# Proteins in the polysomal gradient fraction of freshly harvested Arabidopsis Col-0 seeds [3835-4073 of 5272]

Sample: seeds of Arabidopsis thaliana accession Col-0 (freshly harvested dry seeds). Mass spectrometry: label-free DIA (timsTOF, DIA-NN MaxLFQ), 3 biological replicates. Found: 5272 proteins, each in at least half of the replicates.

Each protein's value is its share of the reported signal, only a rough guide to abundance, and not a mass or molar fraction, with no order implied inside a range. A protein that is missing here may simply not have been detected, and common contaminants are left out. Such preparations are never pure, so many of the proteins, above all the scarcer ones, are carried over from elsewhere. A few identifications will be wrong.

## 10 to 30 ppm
Gene	Accession	Name	Usual location
AAE18	Q84P17	Probable acyl-activating enzyme 18, peroxisomal	peroxisome
ABCC10	Q9LYS2	ABC transporter C family member 10	membrane
ACP2/ACP3	P25701	Acyl carrier protein 2, chloroplastic	plastid and chloroplast
ACX2	O65201	Acyl-coenzyme A oxidase 2, peroxisomal	peroxisome
AE7	Q9C9G6	Protein AE7	nucleus and cytoplasm
AHL19	Q9SR17	AT-hook motif nuclear-localized protein 19	nucleus
AKR2A	Q9SAR5	Ankyrin repeat domain-containing protein 2A	cytoplasm and nucleus
ALDH3I1	Q8W033	Aldehyde dehydrogenase family 3 member I1, chloroplastic	plastid and chloroplast
ANN4	Q9ZVJ6	Annexin D4	
AP3BA	Q9M2T1	AP3-complex subunit beta-A	cytoplasm and Golgi
APY2	Q9SPM5	Apyrase 2	Golgi and membrane
ARD3	Q8W108	Acireductone dioxygenase 3	cytoplasm and nucleus
ASG2	Q94BQ3	Protein ALTERED SEED GERMINATION 2	nucleus and cytoplasm
At1g01080	F4HQH8	RNA-binding (RRM/RBD/RNP motifs) family protein	
At1g03680	O48737	Thioredoxin M1, chloroplastic	plastid and chloroplast
At1g06200	A0A1P8AQV9	Peptidase S24/S26A/S26B/S26C family protein	
AT1G08040.1	Q93ZR2	Putative storage protein	
At1g10490	Q9XIK4	RNA cytidine acetyltransferase 1	nucleus and nucleolus
At1g11330	Q9SXB8	G-type lectin S-receptor-like serine/threonine-protein kinase At1g11330	cell membrane
At1g11820	O65399	Glucan endo-1,3-beta-glucosidase 1	cell membrane
At1g12850	Q94BZ6	At1g12850/F13K23_8	
At1g14210	F4HUG9	Ribonuclease T2 family protein	
At1g14710	F4HWB0	Hydroxyproline-rich glycoprotein family protein	
At1g15740	Q8H1Q4	Leucine-rich repeat family protein	
At1g22970	O23126	At1g22970/F19G10_8	
At1g24800/At1g24881/At1g25055/…	P0DI02	F-box/kelch-repeat protein At1g24800	
At1g27190	O04567	Probable inactive receptor kinase At1g27190	membrane
At1g32220	Q9FVR6	Uncharacterized protein At1g32220, chloroplastic	plastid and chloroplast
At1g48970	F4I048	Translation initiation factor eIF2B subunit delta	
At1g49730	Q9FX99	Probable receptor-like protein kinase At1g49730	cell membrane
AT1G53040.1	Q0WNW2	Putative tRNA (Met) cytidine acetyltransferase	
At1g54610	Q9ZVM9	Probable serine/threonine-protein kinase At1g54610	
At1g55090	Q9C723	Glutamine-dependent NAD(+) synthetase	
At1g55280	A0A1P8AVN8	Lipase/lipooxygenase, PLAT/LH2 family protein	
At2g03140	A0A1P8B118	Alpha/beta-Hydrolases superfamily protein	
At2g22425	Q944J0	Signal peptidase complex subunit 1	endoplasmic reticulum
At2g23370	Q8RWU1	Cyclin delta-3	
At2g35900	Q9SJ60	Mal d 1-associated protein	
At2g37110	Q9ZQC8	At2g37110	
At2g37500	Q9ZUR7	Arginine biosynthesis bifunctional protein ArgJ, chloroplastic	plastid and chloroplast
At2g37990	Q9SH88	Ribosome biogenesis regulatory protein homolog	nucleus
At2g39795	Q8W487	Uncharacterized protein At2g39795, mitochondrial	mitochondrion
At2g44525	Q8RUX8	NADH dehydrogenase [ubiquinone] 1 alpha subcomplex assembly factor 3	
At2g45320	F4IW50	Polyphosphatidylinositol phosphatase	
At3g17340	F4J549	ARM repeat superfamily protein	
At3g20240	Q9LJX5	Probable mitochondrial adenine nucleotide transporter BTL1	mitochondrion
At3g23175	Q8GYI3	HR-like lesion-inducing protein-like protein	
At3g24570	Q9LV46	Peroxisomal membrane 22 kDa (Mpv17/PMP22) family protein	
At3g26560	Q38953	Probable pre-mRNA-splicing factor ATP-dependent RNA helicase DEAH5	nucleus
At3g26730	Q9LSE3	Putative RING zinc finger protein	
At3g27220	Q9LK31	Kelch repeat-containing protein At3g27220	membrane
At3g28980	Q9MBG7	Mediator of RNA polymerase II transcription subunit-like protein, putative (DUF1216)	
At3g52640/At3g52650	Q8GUM5	Nicastrin	membrane
At4g03140	F4JI53	NAD(P)-binding Rossmann-fold superfamily protein	
At4g11860	Q8LE63	FAM63A-like protein (DUF544)	
At4g19880	F4JU03	Glutathione S-transferase family protein	
At4g20720	F4JVM4	Dentin sialophosphoprotein-like protein	
At4g21660	A0A1P8B4Y6	Proline-rich spliceosome-associated (PSP) family protein	
At4g22740	Q940N4	AT4g22740/T12H17_130	
At4g26620	Q8LFZ9	Sucrase-like protein	
At4g29360	Q8VYE5	Glucan endo-1,3-beta-glucosidase 12	secreted and cell wall
At4g30500	Q8LEC2	At4g30500	
At4g32960	O82638	BRISC and BRCA1-A complex member 1	
At4g34310	F4JKN4	Alpha/beta-Hydrolases superfamily protein	
At4g35850	Q8VYR5	Pentatricopeptide repeat-containing protein At4g35850, mitochondrial	mitochondrion
At5g01710	Q9M005	Methyltransferase	
At5g04060	Q9LZA4	Probable methyltransferase PMT7	Golgi
At5g04520	Q9LZ73	3-oxoacyl-[acyl-carrier-protein] synthase-like protein	
At5g08420	Q9FT93	KRR1 small subunit processome component	
At5g12110	Q84WM9	Elongation factor 1-beta 1	cell membrane
At5g19680	Q84WJ9	Protein phosphatase 1 regulatory inhibitor subunit PPP1R7 homolog	
At5g20200	F4K465	Nucleoporin-like protein	
At5g24460	Q9FGE4	RING-H2 zinc finger protein	
At5g56900	Q84WU9	Zinc finger CCCH domain-containing protein 64	
ATG7	Q94CD5	Ubiquitin-like modifier-activating enzyme atg7	
AXR1	P42744	NEDD8-activating enzyme E1 regulatory subunit AXR1	nucleus
B''ALPHA	Q9XGR4	Serine/threonine protein phosphatase 2A regulatory subunit B''alpha	
BAG4	Q8RX71	BAG family molecular chaperone regulator 4	
BCHB	F4I9T0	BEACH domain-containing protein B	
BON2	Q5S1W2	Protein BONZAI 2	cell membrane
C7A10.830	O23227	Alpha/beta-Hydrolases superfamily protein	
CBBY	Q94K71	CBBY-like protein	plastid and chloroplast
CBSCBSPB1	Q9FMV3	CBS domain-containing protein CBSCBSPB1	membrane
CC1	Q9C636	Transmembrane protein	
CIPK26	Q84VQ3	CBL-interacting serine/threonine-protein kinase 26	cell membrane
CLMP1	O48802	Protein CLMP1	cytoplasm
CLPC2	Q9SXJ7	Chaperone protein ClpC2, chloroplastic	plastid and chloroplast
clpP1	P56772	Chloroplastic ATP-dependent Clp protease proteolytic subunit 1	plastid and chloroplast
CP12-1	O22914	Calvin cycle protein CP12-1, chloroplastic	plastid and chloroplast
CRD1	Q9M591	Magnesium-protoporphyrin IX monomethyl ester [oxidative] cyclase, chloroplastic	plastid and chloroplast
CRWN3	Q9CA42	Protein CROWDED NUCLEI 3	nucleus and nucleoplasm
CSU1	Q9SY88	E3 ubiquitin-protein ligase CSU1	nucleus
CTN	F4I2J8	Splicing factor Cactin	nucleus
CYP18-2	Q9SIH1	Peptidyl-prolyl cis-trans isomerase CYP18-2	cytoplasm
CYP705A4	Q8L7H7	Cytochrome P450, family 705, subfamily A, polypeptide 4	
DCP5	Q9C658	Protein decapping 5	cytoplasm and p-body
DJA6	Q9SJZ7	Chaperone protein dnaJ A6, chloroplastic	plastid and chloroplast
DNK	Q501D4	At1g72040	
DTX45	Q9SVE7	Protein DETOXIFICATION 45, chloroplastic	plastid and chloroplast
ECR1	O65041	NEDD8-activating enzyme E1 catalytic subunit	nucleus
EDR2	F4JSE7	Protein ENHANCED DISEASE RESISTANCE 2	endoplasmic reticulum and cell membrane
EMB140	F4JQ75	EMBRYO DEFECTIVE 140	
EMB1974	F4JD91	NHL domain-containing protein	
EMB2785	F4IPW5	Elongation factor family protein	
EMB3135	Q9LYI4	Harpin-induced protein	
EMB86	Q9FFC7	Alanine--tRNA ligase, chloroplastic/mitochondrial	plastid and chloroplast
ERDJ3A	Q9SR96	DnaJ protein ERDJ3A	endoplasmic reticulum
F24M12.140	Q9SD36	Altered inheritance of mitochondria protein	
F28O9.190	Q9M2L3	AT3G57340 protein	
FC2	O04921	Ferrochelatase-2, chloroplastic	plastid and chloroplast
FDC2	Q9C7Y4	Ferredoxin C 2, chloroplastic	plastid and chloroplast
FKGP	Q9LNJ9	Bifunctional fucokinase/GDP-fucose pyrophosphorylase	
FRO2	P92949	Ferric reduction oxidase 2	cell membrane
FTSH7	Q9SD67	ATP-dependent zinc metalloprotease FTSH 7, chloroplastic	plastid and chloroplast
GAE5	Q9STI6	UDP-glucuronate 4-epimerase 5	Golgi
GEM	Q8S8F8	GLABRA2 expression modulator	
GOS11	Q9LMP7	Golgi SNAP receptor complex member 1-1	Golgi
GPI8	Q8GYI6	Peptidase C13 family	
GPN3	Q8W4C1	GPN-loop GTPase 3	
HCC2	Q8LAL0	Protein SCO1 homolog 2, mitochondrial	mitochondrion
HDT1	Q9FVE6	Histone deacetylase HDT1	nucleus and nucleolus
HIPP34	Q0WV37	Heavy metal-associated isoprenylated plant protein 34	
HIRA	Q9LXN4	Protein HIRA	nucleus and nucleolus
HSP21	P31170	Heat shock protein 21, chloroplastic	plastid and chloroplast
ICMTB	Q93W54	Protein-S-isoprenylcysteine O-methyltransferase B	endoplasmic reticulum
ILL6	Q8VYX0	IAA-amino acid hydrolase ILR1-like 6	
IMPA1	Q96321	Importin subunit alpha-1	nucleus
INT1	Q8VZR6	Inositol transporter 1	vacuole
INVB	Q9SW48	Probable alkaline/neutral invertase B	
ISI1	Q84J43	Binding protein	
KINB2	Q9SCY5	SNF1-related protein kinase regulatory subunit beta-2	cell membrane
LTO1	Q8L540	Thiol-disulfide oxidoreductase LTO1	plastid and chloroplast
LTP6	Q9LDB4	Non-specific lipid-transfer protein 6	
MAEA	Q9M2V9	Protein MAEA homolog	cytoplasm
MAG2	Q9STU3	RINT1-like protein MAG2	endoplasmic reticulum
MIP3	F4IP69	Sec1 family domain-containing protein MIP3	endoplasmic reticulum
MitHPPK/DHPS	Q9SZV3	Folate synthesis bifunctional protein, mitochondrial	mitochondrion
MNC17.12	Q8RY08	AT5g59210/mnc17_100	
MNC6.16	Q93XY1	At5g53620	
MNJ8.130	F4K746	ZPR1 zinc-finger domain protein	
MNS2	Q8H116	Mannosyl-oligosaccharide 1,2-alpha-mannosidase MNS2	Golgi
MOR1	Q94FN2	Protein MOR1	cytoplasm and cytoskeleton
MOS4	Q949S9	Pre-mRNA-splicing factor SPF27 homolog	nucleus
MPA22.2	Q8RWG7	Maltase-glucoamylase, intestinal protein	
MPC1	Q949R9	Mitochondrial pyruvate carrier 1	mitochondrion
MPC4	O49636	Mitochondrial pyruvate carrier 4	mitochondrion
MQD19.19	Q9FG81	Aluminum induced protein with YGL and LRDR motifs	
MQL5.19	Q9LVS6	Alpha/beta-Hydrolases superfamily protein	
MQM1.5	Q9LSZ8	At5g23680	
MRG7.9	Q9FK57	Gb|AAF00631.1	
MRS2-10	Q9SAH0	Magnesium transporter MRS2-10	cell membrane
MSI2	O22468	WD-40 repeat-containing protein MSI2	nucleus
MSJ1.26	Q9FGF4	DNA polymerase V family	
MSR4	P54150	Peptide methionine sulfoxide reductase A4, chloroplastic	plastid and chloroplast
MWD22.17	Q500Z1	At5g51220	
MYJ24.15	Q9FN44	Zinc finger, C3HC4 type (RING finger) family protein	
MYN8.5	Q9LV05	LOW protein: zinc finger CCCH domain protein	
MZN1.11	Q9LUZ1	2-oxoglutarate (2OG) and Fe(II)-dependent oxygenase superfamily protein	
NADP-ME4	Q9CA83	NADP-dependent malic enzyme 4, chloroplastic	plastid and chloroplast
NAP1	Q5S2C4	Protein NAP1	
NAT12	Q3E7D0	Nucleobase-ascorbate transporter 12	cell membrane
NHL39	Q9M386	Late embryogenesis abundant (LEA) hydroxyproline-rich glycoprotein family	
NOT3	A0A1P8B9R0	Transcription regulator NOT2/NOT3/NOT5 family protein	
NRPA1	Q9SVY0	DNA-directed RNA polymerase I subunit 1	nucleus
NRPC1	F4JXF9	DNA-directed RNA polymerase III subunit 1	nucleus
NUP93B	F4J284	Nuclear pore complex protein NUP93B	nucleus and nuclear pore complex
OBAP2B	Q1PE68	Oil body-associated protein 2B	
OFUT39	Q0WUZ5	O-fucosyltransferase 39	membrane
ORP3C	Q93Y40	Oxysterol-binding protein-related protein 3C	
OTU2	Q9LPT6	OVARIAN TUMOR DOMAIN-containing deubiquitinating enzyme 2	
OXR5	Q9FKA3	TLD-domain containing nucleolar protein	
PABN1	Q93VI4	Polyadenylate-binding protein 1	nucleus and cytoplasm
PDE331	Q9ZU48	Expressed protein	
PDIL1-5	A3KPF5	Protein disulfide isomerase-like 1-5	endoplasmic reticulum
PEX6	Q8RY16	Peroxisomal ATPase PEX6	cytoplasm and cytosol
PFP-ALPHA1	Q9SYP2	Pyrophosphate--fructose 6-phosphate 1-phosphotransferase subunit alpha 1	cytoplasm
PILS2	Q9C999	Protein PIN-LIKES 2	endoplasmic reticulum
PIRL4	Q9SVW8	Plant intracellular Ras-group-related LRR protein 4	
PIRL9	Q8VYG9	Plant intracellular Ras-group-related LRR protein 9	
PKL	Q9S775	CHD3-type chromatin-remodeling factor PICKLE	nucleus
POX1	P92983	Proline dehydrogenase 1, mitochondrial	mitochondrion
PP2AB2	Q39247	Serine/threonine protein phosphatase 2A 55 kDa regulatory subunit B beta isoform	
PROC1	P54904	Pyrroline-5-carboxylate reductase	cytoplasm
PTI12	O49339	PTI1-like tyrosine-protein kinase 2	
PTI13	B9DFG5	PTI1-like tyrosine-protein kinase 3	cell membrane
PUF2	Q8LPK7	Paramyosin	
RABA1F	Q9FJH0	Ras-related protein RABA1f	cell membrane
RER1	Q9FGP9	Protein RETICULATA-RELATED 1, chloroplastic	plastid and chloroplast
RFNR1	Q9M0V6	Ferredoxin--NADP reductase, root isozyme 1, chloroplastic	plastid and chloroplast
RH11	Q8LA13	DEAD-box ATP-dependent RNA helicase 11	
RH8	Q8RXK6	DEAD-box ATP-dependent RNA helicase 8	cytoplasm and p-body
RHC1A	O22197	Probable E3 ubiquitin-protein ligase RHC1A	
RNS1	P42813	Ribonuclease 1	
RP1/RP2	O49562	Pyruvate, phosphate dikinase regulatory protein 1, chloroplastic	plastid and chloroplast
RPL17	Q9M385	Large ribosomal subunit protein bL17c	plastid and chloroplast
RPL18	Q9SX68	Large ribosomal subunit protein uL18c	plastid and chloroplast
rpoC2	P56764	DNA-directed RNA polymerase subunit beta''	plastid and chloroplast
RRP45B	Q9M209	Exosome complex component RRP45B	cytoplasm and nucleus
SAC5	Q8RW97	Phosphoinositide phosphatase SAC5	vacuole
SAT2	Q8S895	Serine acetyltransferase 2	cytoplasm
SAT5	Q42538	Serine acetyltransferase 5	cytoplasm
SH3P3	Q8L7W0	SH3 domain-containing protein 3	cytoplasmic vesicle and clathrin-coated vesicle
SHM1	Q9SZJ5	Serine hydroxymethyltransferase 1, mitochondrial	mitochondrion and cytoplasm
SKI2	F4JAA5	DExH-box ATP-dependent RNA helicase DExH11	cytoplasm
SNL2	Q9LFQ3	Paired amphipathic helix protein Sin3-like 2	nucleus
SOV	Q0WPN0	Inactive exonuclease DIS3L2	cytoplasm
SPT16	O82491	FACT complex subunit SPT16	nucleus and chromosome
SQE3	Q8VYH2	Squalene epoxidase 3	membrane
STN8	Q9LZV4	Serine/threonine-protein kinase STN8, chloroplastic	plastid and chloroplast
SUC1	Q39232	Sucrose transport protein SUC1	membrane
SUFE1	Q84W65	SufE-like protein 1, chloroplastic/mitochondrial	plastid and chloroplast
SYP22	P93654	Syntaxin-22	prevacuolar compartment membrane and vacuole
SYP43	Q9SUJ1	Syntaxin-43	Golgi
T32M21_200	Q9LZ65	AT5g04600/T32M21_200	
TAF5	Q6S7B0	Transcription initiation factor TFIID subunit 5	nucleus
TAF6	Q9MAU3	Transcription initiation factor TFIID subunit 6	nucleus
TFCB	Q67Z52	Tubulin-folding cofactor B	cytoplasm
TH1	Q5M731	Thiamine biosynthetic bifunctional enzyme TH1, chloroplastic	plastid and chloroplast
THA2	Q9FPH3	Probable low-specificity L-threonine aldolase 2	
THAL	Q8L3P4	Protein THALLO	nucleus and nucleolus
THO5B	F4K4J0	THO complex subunit 5B	nucleus
TIM50	Q8VYE2	Mitochondrial import inner membrane translocase subunit TIM50	mitochondrion
TMK4	Q9LK43	Receptor-like kinase TMK4	membrane
TUN	Q8L7M0	UDP-glycosyltransferase TURAN	endoplasmic reticulum
TZP	Q9FIX7	Zinc knuckle (CCHC-type) family protein	
UBP3	O24454	Ubiquitin carboxyl-terminal hydrolase 3	nucleus
UCH1	Q9FFF2	Ubiquitin carboxyl-terminal hydrolase	nucleus and cytoplasm
UGLYAH	Q8GXV5	(S)-ureidoglycine aminohydrolase	endoplasmic reticulum
UGT71C5	Q9FE68	UDP-glycosyltransferase 71C5	
UNE6	A0A1I9LRM4	LUC7 related protein	
UPF2	F4IUX6	Regulator of nonsense transcripts UPF2	nucleus and nucleolus
UREG	O64700	Urease accessory protein G	
VIP1/VIP2	F4J8C6	Inositol hexakisphosphate and diphosphoinositol-pentakisphosphate kinase VIP1	cytoplasm and cytosol
VLN3	O81645	Villin-3	cytoplasm and cytoskeleton
VPS32.2	Q9SZE4	Vacuolar protein sorting-associated protein 32 homolog 2	endosome
WAP	O64584	WPP domain-associated protein	Golgi and cytoplasm
WEB1	O48724	Protein WEAK CHLOROPLAST MOVEMENT UNDER BLUE LIGHT 1	cytoplasm
WRKY3	Q9ZQ70	Probable WRKY transcription factor 3	nucleus
XCT	Q8H110	Protein XAP5 CIRCADIAN TIMEKEEPER	nucleus